Title: PA2801 (Acyl-CoA thioesterase), Pseudomonas aeruginosa [Q9I042]

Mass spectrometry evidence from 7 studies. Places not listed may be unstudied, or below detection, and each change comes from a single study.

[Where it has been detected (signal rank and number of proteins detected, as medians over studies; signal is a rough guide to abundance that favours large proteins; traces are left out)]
• cultured cells; no. 1900 of 3300 (6 studies, 1000 to 2600)

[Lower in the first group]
• Pseudomonas aeruginosa clinical isolate LESB58 grown in cation-adjusted Mueller-Hinton broth | carbenicillin (4 h) vs untreated 4 h control | 2-fold (n=4)

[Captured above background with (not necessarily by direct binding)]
• probe-labelled, biotin-enriched proteins from Pseudomonas aeruginosa PAO1 cells | heme probe IW02 vs DMSO | 4.6-fold (n=4)